Arabidopsis thaliana FLN2 – Fructokinase-like 2, chloroplastic

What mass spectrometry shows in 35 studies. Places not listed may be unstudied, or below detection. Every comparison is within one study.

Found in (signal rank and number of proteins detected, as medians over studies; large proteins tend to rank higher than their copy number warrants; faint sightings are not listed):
shoot [#1800 of 4400 (3 studies, 1300 to 2800)]
leaf [#1700 of 3200 (3 studies, 1300 to 2300)]
whole plant [#2300 of 5600 (4 studies, 1700 to 5500)]
seedling [#2300 of 4900 (11 studies, middle half 1900 to 2500)]
root [#3200 of 6200 (2 studies, 850 to 5600)]
seed [#3800 of 7800 (1 study)]

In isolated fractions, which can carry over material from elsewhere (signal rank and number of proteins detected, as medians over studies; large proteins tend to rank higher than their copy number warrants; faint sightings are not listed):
leaf, cell wall [#370 of 2300 (1 study)]
inflorescence, nuclei-enriched extract [#440 of 3200 (1 study)]
shoot, thylakoids [#420 of 2600 (1 study)]
leaf nuclei, nuclear extract [#390 of 1600 (1 study)]
chloroplasts [#1000 of 3700 (1 study)]

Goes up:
seedlings of Arabidopsis thaliana Col-0 | clpc1 mutant vs wild type | 2x (n=3)
3-day-old Arabidopsis thaliana seedlings | heterozygous uS10c deletion vs wild type | quantified only in uS10c het (n=3)
Arabidopsis thaliana cell suspension cultures | light-grown vs dark-grown | 1.8x (n=4)

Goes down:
roots of 11-day-old Arabidopsis thaliana seedlings | 10 mM KNO3 vs 1 mM KNO3, in nlp7 mutant | 1600x (n=4)
seeds of Arabidopsis thaliana accession Cvi-0 | imbibed (48 h) vs after-ripened seeds, monosomal fraction | 3.2x (n=3)
seeds of Arabidopsis thaliana accession Cvi-0 vs seeds of Arabidopsis thaliana accession Col-0 | Cvi-0 vs Col-0, imbibed seeds, monosomal fraction | 8x (n=3)
seeds of Arabidopsis thaliana accession Cvi-0 vs seeds of Arabidopsis thaliana accession Col-0 | Cvi-0 vs Col-0, imbibed seeds, polysomal fraction | 2.9x (n=3)
Arabidopsis thaliana Col-0 plants | carbon starvation vs control with carbon | 5.7x (n=4)
Arabidopsis thaliana Col-0 plants | nitrogen starvation vs control with nitrogen | 8.6x (n=4)
Arabidopsis thaliana plants | carbon starvation vs control with carbon, in atg5 knockout | 2.3x (n=4)
Arabidopsis thaliana plants | nitrogen starvation vs control with nitrogen, in atg5 knockout | 22x (n=4); this study has 4 more such comparisons

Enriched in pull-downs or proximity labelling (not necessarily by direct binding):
anti-GFP pull-downs from leaves of adult Arabidopsis thaliana plants inoculated with Pseudomonas syringae pv. tomato DC3000 (HopZ1a) | YFP-RH3 pull-down vs untransformed control, Pst DC3000 (HopZ1a) inoculated | 3.4x (n=3)
streptavidin pull-downs of biotinylated proteins from Arabidopsis thaliana seedlings expressing TurboID | ERC1-TurboID pull-down vs TurboID alone | 2.4x (n=3)
anti-GFP pull-downs from nucleus-enriched extracts of 10-day-old Arabidopsis thaliana seedlings | ACINUS-VENUS-TurboID pull-down vs YFP-TurboID control pull-down | 12x (n=3)

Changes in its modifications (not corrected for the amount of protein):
S131 phosphorylation (F4I0K2): leaves of Arabidopsis thaliana plants grown on agar medium under short days, harvested at the end of the night | pck2 knockdown vs wild type | quantified only in wild type (n=3)